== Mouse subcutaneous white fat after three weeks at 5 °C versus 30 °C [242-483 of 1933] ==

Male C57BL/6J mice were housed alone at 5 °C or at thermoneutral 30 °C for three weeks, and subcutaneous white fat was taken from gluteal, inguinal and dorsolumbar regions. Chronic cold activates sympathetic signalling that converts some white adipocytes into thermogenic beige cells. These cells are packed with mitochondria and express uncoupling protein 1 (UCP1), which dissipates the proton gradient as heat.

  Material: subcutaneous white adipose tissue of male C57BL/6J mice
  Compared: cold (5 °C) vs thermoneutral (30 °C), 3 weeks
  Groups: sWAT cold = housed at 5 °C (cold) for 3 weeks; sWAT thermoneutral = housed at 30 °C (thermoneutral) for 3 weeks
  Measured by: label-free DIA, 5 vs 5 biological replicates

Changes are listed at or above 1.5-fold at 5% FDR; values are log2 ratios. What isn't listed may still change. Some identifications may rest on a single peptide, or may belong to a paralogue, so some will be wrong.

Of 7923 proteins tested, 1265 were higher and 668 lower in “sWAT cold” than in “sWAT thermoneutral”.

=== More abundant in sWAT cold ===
gene name	accession	protein name	log2 ratio	consistent replicates	q
Gys2	Q8VCB3	Glycogen [starch] synthase, liver	+2.3	5/5	9e-05
Kgd4	Q9CQX8	Alpha-ketoglutarate dehydrogenase component 4	+2.3	5/5	2e-06
Tstd3	Q9D0B5	Thiosulfate sulfurtransferase/rhodanese-like domain-containing protein 3	+2.3	5/5	5e-06
Timm9	Q9WV98	Mitochondrial import inner membrane translocase subunit Tim9	+2.3	5/5	3e-06
Mtres1	Q9CQF4	Mitochondrial transcription rescue factor 1	+2.3	5/5	1e-06
Ndufb10	Q9DCS9	NADH dehydrogenase [ubiquinone] 1 beta subcomplex subunit 10	+2.3	5/5	7e-07
Ndufab1	Q9CR21	Acyl carrier protein, mitochondrial	+2.3	5/5	3e-06
Pdha1	P35486	Pyruvate dehydrogenase E1 component subunit alpha, somatic form, mitochondrial	+2.3	5/5	1e-06
Timm17a	Q9Z0V8	Mitochondrial import inner membrane translocase subunit Tim17-A	+2.3	5/5	5e-07
Dlat	Q8BMF4	Dihydrolipoyllysine-residue acetyltransferase component of pyruvate dehydrogenase complex, mitochondrial	+2.3	5/5	2e-06
Ndufb2	Q9CPU2	NADH dehydrogenase [ubiquinone] 1 beta subcomplex subunit 2, mitochondrial	+2.3	5/5	9e-07
Sdhaf2	Q8C6I2	Succinate dehydrogenase assembly factor 2, mitochondrial	+2.3	5/5	9e-07
Gpam	Q61586	Glycerol-3-phosphate acyltransferase 1, mitochondrial	+2.3	5/5	2e-06
Ndufv2	Q9D6J6	NADH dehydrogenase [ubiquinone] flavoprotein 2, mitochondrial	+2.3	5/5	8e-07
Acsf2	Q8VCW8	Medium-chain acyl-CoA ligase ACSF2, mitochondrial	+2.2	5/5	3e-07
Pnkd	Q69ZP3	Probable thioesterase PNKD	+2.2	5/5	2e-06
Timm8a1	Q9WVA2	Mitochondrial import inner membrane translocase subunit Tim8 A	+2.2	5/5	9e-07
Ddo	Q922Z0	D-aspartate oxidase	+2.2	5/5	4e-05
Ndufs8	Q8K3J1	NADH dehydrogenase [ubiquinone] iron-sulfur protein 8, mitochondrial	+2.2	5/5	1e-06
Ndufb6	Q3UIU2	NADH dehydrogenase [ubiquinone] 1 beta subcomplex subunit 6	+2.2	5/5	1e-06
Ndufb7	Q9CR61	NADH dehydrogenase [ubiquinone] 1 beta subcomplex subunit 7	+2.2	5/5	6e-07
Pdhb	Q9D051	Pyruvate dehydrogenase E1 component subunit beta, mitochondrial	+2.2	5/5	1e-06
Cpa4	Q6P8K8	Carboxypeptidase A4	+2.2	3/3	0.002
Ndufa2	Q9CQ75	NADH dehydrogenase [ubiquinone] 1 alpha subcomplex subunit 2	+2.2	5/5	6e-07
Mcee	Q9D1I5	Methylmalonyl-CoA epimerase, mitochondrial	+2.2	5/5	4e-07
Acsf3	Q3URE1	Malonate--CoA ligase ACSF3, mitochondrial	+2.2	5/5	4e-07
Ndufb8	Q9D6J5	NADH dehydrogenase [ubiquinone] 1 beta subcomplex subunit 8, mitochondrial	+2.2	5/5	1e-06
Ndufa6	Q9CQZ5	NADH dehydrogenase [ubiquinone] 1 alpha subcomplex subunit 6	+2.2	5/5	5e-07
mt-Co3	P00416	Cytochrome c oxidase subunit 3	+2.2	5/5	7e-07
Cox7c	P17665	Cytochrome c oxidase subunit 7C, mitochondrial	+2.2	5/5	4e-07
Cyp51a1	Q8K0C4	Lanosterol 14-alpha demethylase	+2.2	5/5	4e-07
Chchd7	Q8K2Q5	Coiled-coil-helix-coiled-coil-helix domain-containing protein 7	+2.1	5/5	7e-07
Decr1	Q9CQ62	2,4-dienoyl-CoA reductase [(3E)-enoyl-CoA-producing], mitochondrial	+2.1	5/5	2e-06
Cox6a1	P43024	Cytochrome c oxidase subunit 6A1, mitochondrial	+2.1	5/5	1e-06
Ndufa5	Q9CPP6	NADH dehydrogenase [ubiquinone] 1 alpha subcomplex subunit 5	+2.1	5/5	4e-07
Etfrf1	Q91V16	Electron transfer flavoprotein regulatory factor 1	+2.1	5/5	2e-06
Cpt2	P52825	Carnitine O-palmitoyltransferase 2, mitochondrial	+2.1	5/5	9e-07
Ndufa4	Q62425	Cytochrome c oxidase subunit NDUFA4	+2.1	5/5	5e-07
Rmdn1	Q9DCV4	Regulator of microtubule dynamics protein 1	+2.1	5/5	5e-07
Rab19	P35294	Ras-related protein Rab-19	+2.1	5/5	0.009
Timm10	P62073	Mitochondrial import inner membrane translocase subunit Tim10	+2.1	5/5	6e-06
Ndufa13	Q9ERS2	NADH dehydrogenase [ubiquinone] 1 alpha subcomplex subunit 13	+2.1	5/5	4e-07
Fahd1	Q8R0F8	Oxaloacetate tautomerase FAHD1, mitochondrial	+2.1	5/5	4e-07
Crat	P47934	Carnitine O-acetyltransferase	+2.1	5/5	5e-07
Ndufa8	Q9DCJ5	NADH dehydrogenase [ubiquinone] 1 alpha subcomplex subunit 8	+2.1	5/5	4e-07
Apoo	Q9DCZ4	MICOS complex subunit Mic26	+2.1	5/5	5e-07
Ndufa3	Q9CQ91	NADH dehydrogenase [ubiquinone] 1 alpha subcomplex subunit 3	+2.1	5/5	8e-07
Rreb1	Q3UH06	Ras-responsive element-binding protein 1	+2.1	5/5	0.03
Ndufa9	Q9DC69	NADH dehydrogenase [ubiquinone] 1 alpha subcomplex subunit 9, mitochondrial	+2.1	5/5	5e-07
Taco1	Q8K0Z7	Translational activator of cytochrome c oxidase 1	+2.1	5/5	8e-07
Lipt1	Q8VCM4	Lipoyl amidotransferase LIPT1, mitochondrial	+2.1	5/5	5e-07
Hk2	O08528	Hexokinase-2	+2.1	5/5	4e-07
Uqcrc1	Q9CZ13	Cytochrome b-c1 complex subunit 1, mitochondrial	+2.1	5/5	4e-07
Cox4i1	P19783	Cytochrome c oxidase subunit 4 isoform 1, mitochondrial	+2.1	5/5	6e-07
Cs	Q9CZU6	Citrate synthase, mitochondrial	+2.1	5/5	6e-07
Mtco2	P00405	Cytochrome c oxidase subunit 2	+2.1	5/5	9e-07
Glrx5	Q80Y14	Glutaredoxin-related protein 5, mitochondrial	+2.1	5/5	1e-06
Tmem141	A2AJB2	Transmembrane protein 141	+2.1	5/5	0.0009
Acss1	Q99NB1	Acetyl-coenzyme A synthetase 2-like, mitochondrial	+2.1	5/5	5e-07
Ndufc2	Q9CQ54	NADH dehydrogenase [ubiquinone] 1 subunit C2	+2.1	5/5	4e-07
Fam210a	Q8BGY7	Protein FAM210A	+2.1	5/5	6e-07
Ndufa11	Q9D8B4	NADH dehydrogenase [ubiquinone] 1 alpha subcomplex subunit 11	+2.1	5/5	5e-07
Chchd1	Q9CQA6	Small ribosomal subunit protein mS37	+2.1	5/5	4e-05
Higd1a	Q9JLR9	HIG1 domain family member 1A, mitochondrial	+2.1	5/5	9e-06
Ndufb5	Q9CQH3	NADH dehydrogenase [ubiquinone] 1 beta subcomplex subunit 5, mitochondrial	+2.1	5/5	4e-07
Mrps34	Q9JIK9	Small ribosomal subunit protein mS34	+2.0	5/5	1e-05
Uqcrfs1	Q9CR68	Cytochrome b-c1 complex subunit Rieske, mitochondrial	+2.0	5/5	4e-07
Sdhb	Q9CQA3	Succinate dehydrogenase [ubiquinone] iron-sulfur subunit, mitochondrial	+2.0	5/5	1e-06
Ndufs1	Q91VD9	NADH-ubiquinone oxidoreductase 75 kDa subunit, mitochondrial	+2.0	5/5	4e-07
Mlycd	Q99J39	Malonyl-CoA decarboxylase, mitochondrial	+2.0	5/5	5e-07
Ndufb4	Q9CQC7	NADH dehydrogenase [ubiquinone] 1 beta subcomplex subunit 4	+2.0	5/5	4e-07
Ndufv1	Q91YT0	NADH dehydrogenase [ubiquinone] flavoprotein 1, mitochondrial	+2.0	5/5	4e-07
Pdk2	Q9JK42	[Pyruvate dehydrogenase (acetyl-transferring)] kinase isozyme 2, mitochondrial	+2.0	5/5	2e-06
Ndufa10	Q99LC3	NADH dehydrogenase [ubiquinone] 1 alpha subcomplex subunit 10, mitochondrial	+2.0	5/5	4e-07
Ndufs2	Q91WD5	NADH dehydrogenase [ubiquinone] iron-sulfur protein 2, mitochondrial	+2.0	5/5	4e-07
Ndufb9	Q9CQJ8	NADH dehydrogenase [ubiquinone] 1 beta subcomplex subunit 9	+2.0	5/5	4e-07
Pisd	Q8BSF4	Phosphatidylserine decarboxylase proenzyme, mitochondrial	+2.0	5/5	4e-07
Uqcrc2	Q9DB77	Cytochrome b-c1 complex subunit 2, mitochondrial	+2.0	5/5	4e-07
Mrpl33	Q9CQP0	Large ribosomal subunit protein bL33m	+2.0	5/5	0.0007
Mrpl17	Q9D8P4	Large ribosomal subunit protein bL17m	+2.0	5/5	1e-05
Cox7a2	P48771	Cytochrome c oxidase subunit 7A2, mitochondrial	+2.0	5/5	9e-07
mt-Nd3	P03899	NADH-ubiquinone oxidoreductase chain 3	+2.0	5/5	7e-07
Sdhaf3	Q8BQU3	Succinate dehydrogenase assembly factor 3, mitochondrial	+2.0	5/5	0.0002
Ndufs5	Q99LY9	NADH dehydrogenase [ubiquinone] iron-sulfur protein 5	+2.0	5/5	7e-07
Bola3	Q8CEI1	BolA-like protein 3	+2.0	5/5	1e-06
Gpd1	P13707	Glycerol-3-phosphate dehydrogenase [NAD(+)], cytoplasmic	+2.0	5/5	9e-07
Mmaa	Q8C7H1	Methylmalonic aciduria type A homolog, mitochondrial	+2.0	5/5	5e-07
Sod2	P09671	Superoxide dismutase [Mn], mitochondrial	+2.0	5/5	7e-07
Znf431	E9QAG8	Zinc finger protein 431	+2.0	5/5	4e-06
Scd1	P13516	Acyl-CoA desaturase 1	+2.0	5/5	3e-05
Acly	Q91V92	ATP-citrate synthase	+2.0	5/5	7e-05
Cox19	Q8K0C8	Cytochrome c oxidase assembly protein COX19	+2.0	5/5	5e-07
Mecr	Q9DCS3	Enoyl-[acyl-carrier-protein] reductase, mitochondrial	+2.0	5/5	4e-06
Cox6c	Q9CPQ1	Cytochrome c oxidase subunit 6C	+2.0	5/5	5e-07
Hadh	Q61425	Hydroxyacyl-coenzyme A dehydrogenase, mitochondrial	+2.0	5/5	9e-07
Ndufb1	P0DN34	NADH dehydrogenase [ubiquinone] 1 beta subcomplex subunit 1	+2.0	5/5	1e-05
Gfm1	Q8K0D5	Elongation factor G, mitochondrial	+2.0	5/5	4e-07
Timm22	Q9CQ85	Mitochondrial import inner membrane translocase subunit Tim22	+2.0	5/5	4e-07
Timm13	P62075	Mitochondrial import inner membrane translocase subunit Tim13	+2.0	5/5	2e-06
Mrpl12	Q9DB15	Large ribosomal subunit protein bL12m	+2.0	5/5	1e-05
Oxld1	Q9CR10	Oxidoreductase-like domain-containing protein 1	+1.9	5/5	1e-05
Cox20	Q9D7J4	Cytochrome c oxidase assembly protein COX20, mitochondrial	+1.9	5/5	1e-06
Ech1	O35459	Delta(3,5)-Delta(2,4)-dienoyl-CoA isomerase, mitochondrial	+1.9	5/5	5e-07
Pmpcb/Uqcrc1	Q9CXT8	Mitochondrial-processing peptidase subunit beta	+1.9	5/5	6e-07
Ndufb3	Q9CQZ6	NADH dehydrogenase [ubiquinone] 1 beta subcomplex subunit 3	+1.9	5/5	1e-06
Acss3	Q14DH7	Acyl-CoA synthetase short-chain family member 3, mitochondrial	+1.9	5/5	1e-06
Sfxn5	Q925N0	Sideroflexin-5	+1.9	5/5	9e-07
Chchd3	Q9CRB9	MICOS complex subunit Mic19	+1.9	5/5	3e-06
Ddhd2	Q80Y98	Triacylglycerol hydrolase DDHD2	+1.9	5/5	2e-06
Gck	P52792	Hexokinase-4	+1.9	5/5	4e-06
Scd2/Scd1	P13011	Stearoyl-CoA desaturase 2	+1.9	5/5	1e-05
Mrpl43	Q99N89	Large ribosomal subunit protein mL43	+1.9	5/5	2e-05
Me1	P06801	NADP-dependent malic enzyme	+1.9	5/5	0.0001
Mrpl41	Q9CQN7	Large ribosomal subunit protein mL41	+1.9	5/5	8e-06
Slc25a1	Q8JZU2	Tricarboxylate transport protein, mitochondrial	+1.9	5/5	3e-06
Coasy	Q9DBL7	Bifunctional coenzyme A synthase	+1.9	5/5	9e-07
Grpel1	Q99LP6	GrpE protein homolog 1, mitochondrial	+1.9	5/5	8e-07
Acacb/Acaca	E9Q4Z2	Acetyl-CoA carboxylase 2	+1.9	5/5	3e-05
Mup17/Mup1/Mup2	B5X0G2	Major urinary protein 17	+1.9	5/5	0.0003
Ptges2	Q8BWM0	Prostaglandin E synthase 2	+1.9	5/5	9e-07
Dnaja3	Q99M87	DnaJ homolog subfamily A member 3, mitochondrial	+1.9	5/5	5e-06

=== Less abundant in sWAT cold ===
gene	accession	description	log2 ratio	consistent replicates	q
Myo1g	Q5SUA5	Unconventional myosin-Ig	-1.0	5/5	0.0004
Pyhin1	Q8BV49	Pyrin and HIN domain-containing protein 1	-1.0	5/5	0.004
Itga4	Q00651	Integrin alpha-4	-1.0	5/5	0.0002
Nfatc2	Q60591	Nuclear factor of activated T-cells, cytoplasmic 2	-1.0	5/5	0.0002
Tapbp	Q9R233	Tapasin	-1.0	5/5	8e-06
Cyba	Q61462	Cytochrome b-245 light chain	-1.0	5/5	2e-05
Dpep2	Q8C255	Dipeptidase 2	-1.0	5/5	0.007
Cachd1	Q6PDJ1	VWFA and cache domain-containing protein 1	-1.0	5/5	0.001
Msh6	P54276	DNA mismatch repair protein Msh6	-1.0	5/5	0.0005
Ednra	Q61614	Endothelin-1 receptor	-1.0	5/5	0.0002
Was	P70315	Actin nucleation-promoting factor WAS	-1.0	5/5	0.0001
Pou2f1	P25425	POU domain, class 2, transcription factor 1	-1.0	5/5	0.0002
Ncf2	O70145	Neutrophil cytosol factor 2	-1.0	5/5	0.0003
Tap2	P36371	Antigen peptide transporter 2	-1.0	5/5	2e-05
Btla	Q7TSA3	B- and T-lymphocyte attenuator	-1.0	2/2	0.02
Lyz2/Lyz1	P08905	Lysozyme C-2	-1.0	5/5	0.0005
Klf13	Q9JJZ6	Krueppel-like factor 13	-1.0	5/5	0.01
Nfatc2ip	O09130	NFATC2-interacting protein	-1.0	2/2	0.02
Cd247	P24161	T-cell surface glycoprotein CD3 zeta chain	-1.0	2/2	0.01
Selenoh	Q3UQA7	Selenoprotein H	-1.0	5/5	0.003
Mpeg1	A1L314	Macrophage-expressed gene 1 protein	-1.0	5/5	0.005
Rfx5	Q9JL61	DNA-binding protein Rfx5	-1.0	4/5	0.05
Cd5	P13379	T-cell surface glycoprotein CD5	-1.0	3/3	0.04
Steap4	Q923B6	Metalloreductase STEAP4	-1.0	5/5	3e-05
Plcl2	Q8K394	Inactive phospholipase C-like protein 2	-1.0	4/4	0.008
Tap1	P21958	Antigen peptide transporter 1	-1.0	5/5	2e-05
Clec7a	Q6QLQ4	C-type lectin domain family 7 member A	-1.0	4/4	0.008
Ptpn18	Q61152	Tyrosine-protein phosphatase non-receptor type 18	-1.0	5/5	0.001
Sdad1	Q80UZ2	Protein SDA1 homolog	-1.0	2/2	0.04
Evl	P70429	Ena/VASP-like protein	-1.0	5/5	0.002
Sema4d	O09126	Semaphorin-4D	-1.0	3/3	0.001
Spout1	Q3UHX9	28S rRNA (uridine-N(3))-methyltransferase	-1.0	4/4	0.02
Brd7	O88665	Bromodomain-containing protein 7	-1.0	3/3	0.0009
Mpo/Epx	P11247	Myeloperoxidase	-1.0	5/5	8e-06
Syk	P48025	Tyrosine-protein kinase SYK	-1.0	5/5	0.0006
Egfl7	Q9QXT5	Epidermal growth factor-like protein 7	-1.0	4/4	0.04
Rab27a	Q9ERI2	Ras-related protein Rab-27A	-1.0	5/5	0.0004
Mycbp2	Q7TPH6	E3 ubiquitin-protein ligase MYCBP2	-1.0	5/5	3e-05
Il16	O54824	Pro-interleukin-16	-1.0	5/5	0.0006
Sp110	Q8BVK9	Sp110 nuclear body protein	-1.0	5/5	0.006
Trp53i11	Q4QQM4	Tumor protein p53-inducible protein 11	-1.0	5/5	0.0009
Cd6	Q61003	T-cell differentiation antigen CD6	-1.0	3/3	0.002
Ap1s3	Q7TN05	AP-1 complex subunit sigma-3	-1.0	2/2	0.01
Cd14	P10810	Monocyte differentiation antigen CD14	-1.0	5/5	5e-06
Pon1	P52430	Serum paraoxonase/arylesterase 1	-1.0	5/5	2e-05
D8Ertd738e	Q8R1F0	Leydig cell tumor 10 kDa protein homolog	-1.0	4/4	0.0009
Itih1	Q61702	Inter-alpha-trypsin inhibitor heavy chain H1	-0.9	5/5	0.0001
Slc1a3	P56564	Excitatory amino acid transporter 1	-0.9	5/5	7e-05
P01787	P01787	Ig heavy chain V regions TEPC 15/S107/HPCM1/HPCM2/HPCM3	-0.9	4/5	0.04
Cotl1	Q9CQI6	Coactosin-like protein	-0.9	5/5	0.0002
Col6a5/Col6a6	A6H584	Collagen alpha-5(VI) chain	-0.9	5/5	0.002
Plcl1	Q3USB7	Inactive phospholipase C-like protein 1	-0.9	5/5	0.0004
Rnasel	Q05921	2-5A-dependent ribonuclease	-0.9	5/5	9e-05
Bst1	Q64277	ADP-ribosyl cyclase/cyclic ADP-ribose hydrolase 2	-0.9	5/5	0.001
Meox2	P32443	Homeobox protein MOX-2	-0.9	5/5	0.003
Llph	Q9D945	Protein LLP homolog	-0.9	2/2	0.04
Card11	Q8CIS0	Caspase recruitment domain-containing protein 11	-0.9	2/2	0.03
Pik3ap1	Q9EQ32	Phosphoinositide 3-kinase adapter protein 1	-0.9	5/5	0.0008
H2-T23	P06339	H-2 class I histocompatibility antigen, D-37 alpha chain	-0.9	4/4	0.04
Tes	P47226	Testin	-0.9	5/5	0.0007
Ints10	Q8K2A7	Integrator complex subunit 10	-0.9	5/5	0.0002
Apbb1ip	Q8R5A3	Amyloid beta A4 precursor protein-binding family B member 1-interacting protein	-0.9	5/5	0.0003
Runx1	Q03347	Runt-related transcription factor 1	-0.9	2/2	0.002
Skap1	Q3UUV5	Src kinase-associated phosphoprotein 1	-0.9	3/3	0.008
Cd8a	P01731	T-cell surface glycoprotein CD8 alpha chain	-0.9	2/2	0.004
Lama4	P97927	Laminin subunit alpha-4	-0.9	5/5	0.0006
Wls	Q6DID7	Protein wntless homolog	-0.9	5/5	0.0003
Rnaseh2c	Q9CQ18	Ribonuclease H2 subunit C	-0.9	5/5	0.0006
Arl14ep	Q8BIX3	ARL14 effector protein	-0.9	2/2	0.01
Col4a1	P02463	Collagen alpha-1(IV) chain	-0.9	5/5	9e-05
Pknox1	O70477	Homeobox protein PKNOX1	-0.9	4/4	0.002
Sh3bgrl3	Q91VW3	SH3 domain-binding glutamic acid-rich-like protein 3	-0.9	5/5	0.0003
Znf185	Q62394	Zinc finger protein 185	-0.9	5/5	0.005
Serpinb1a	Q9D154	Leukocyte elastase inhibitor A	-0.9	5/5	0.0001
Cr2	P19070	Complement receptor type 2	-0.9	3/3	0.02
Ehmt1	Q5DW34	Histone-lysine N-methyltransferase EHMT1	-0.9	5/5	0.03
Ctss	O70370	Cathepsin S	-0.9	5/5	2e-05
Cd22	P35329	B-cell receptor CD22	-0.9	3/3	0.01
Apob	E9Q414	Apolipoprotein B-100	-0.9	5/5	0.001
Pld4	Q8BG07	5'-3' exonuclease PLD4	-0.9	5/5	2e-05
Mndal/Ifi211/Ifi205a	D0QMC3	Myeloid cell nuclear differentiation antigen-like protein	-0.9	5/5	3e-05
Mical1	Q8VDP3	[F-actin]-monooxygenase MICAL1	-0.9	5/5	5e-05
Gm12250	Q0GUM3	Interferon-gamma-inducible GTPase 10	-0.9	5/5	0.0003
Coro2a	Q8C0P5	Coronin-2A	-0.9	3/3	0.008
Tnfaip8l2	Q9D8Y7	Tumor necrosis factor alpha-induced protein 8-like protein 2	-0.9	5/5	3e-05
Fgd2	Q8BY35	FYVE, RhoGEF and PH domain-containing protein 2	-0.9	5/5	0.001
Cd72	P21855	B-cell differentiation antigen CD72	-0.9	3/3	0.03
Cd37	Q61470	Leukocyte antigen CD37	-0.9	5/5	0.004
Cd3d	P04235	T-cell surface glycoprotein CD3 delta chain	-0.9	3/3	0.02
Rbm19	Q8R3C6	Probable RNA-binding protein 19	-0.9	5/5	0.001
H2-Q7	P14429	H-2 class I histocompatibility antigen, Q7 alpha chain	-0.9	5/5	0.004
Phf24	Q80TL4	PHD finger protein 24	-0.9	5/5	0.004
Arrdc1	Q99KN1	Arrestin domain-containing protein 1	-0.9	5/5	0.0004
Ntrk2	P15209	BDNF/NT-3 growth factors receptor	-0.9	5/5	0.002
Inpp5d	Q9ES52	Phosphatidylinositol 3,4,5-trisphosphate 5-phosphatase 1	-0.9	5/5	0.0008
Vav1	P27870	Proto-oncogene vav	-0.9	5/5	0.003
Rfc3	Q8R323	Replication factor C subunit 3	-0.9	5/5	0.003
Arpc1a/Arpc1b	Q9R0Q6	Actin-related protein 2/3 complex subunit 1A	-0.9	5/5	0.0006
Ambp	Q07456	Protein AMBP	-0.9	5/5	5e-05
Adcy5	P84309	Adenylate cyclase type 5	-0.9	5/5	0.002
Cntfr	O88507	Ciliary neurotrophic factor receptor subunit alpha	-0.9	5/5	0.002
Pls1/Lcp1/Pls3	Q3V0K9	Plastin-1	-0.9	5/5	0.0005
Nnmt	O55239	Nicotinamide N-methyltransferase	-0.9	5/5	4e-05
P01729	P01729	Ig lambda-2 chain V region MOPC 315	-0.9	5/5	0.03
Sema4a	Q62178	Semaphorin-4A	-0.9	5/5	0.0004
Podn	Q7TQ62	Podocan	-0.9	5/5	4e-05
Kri1	Q8VDQ9	Protein KRI1 homolog	-0.9	4/4	0.006
Dnttip1	Q99LB0	Deoxynucleotidyltransferase terminal-interacting protein 1	-0.9	5/5	4e-05
Napsa	O09043	Napsin-A	-0.9	5/5	4e-05
Tmed3	Q78IS1	Transmembrane emp24 domain-containing protein 3	-0.9	5/5	0.0009
Anxa8	O35640	Annexin A8	-0.9	5/5	0.004
Prim1	P20664	DNA primase small subunit	-0.9	4/4	0.04
Itih2	Q61703	Inter-alpha-trypsin inhibitor heavy chain H2	-0.9	5/5	2e-05
Wiz	O88286	Protein Wiz	-0.8	5/5	0.02
Nckap1l	Q8K1X4	Nck-associated protein 1-like	-0.8	5/5	0.0005
Clec11a	O88200	C-type lectin domain family 11 member A	-0.8	5/5	0.0001
Epb41l4b	Q9JMC8	Band 4.1-like protein 4B	-0.8	3/3	0.02
Cd209b	Q8CJ91	CD209 antigen-like protein B	-0.8	5/5	0.004
Dnajc9	Q91WN1	DnaJ homolog subfamily C member 9	-0.8	5/5	0.006
Icoslg	Q9JHJ8	ICOS ligand	-0.8	5/5	0.0004
Pycard	Q9EPB4	Apoptosis-associated speck-like protein containing a CARD	-0.8	5/5	0.0004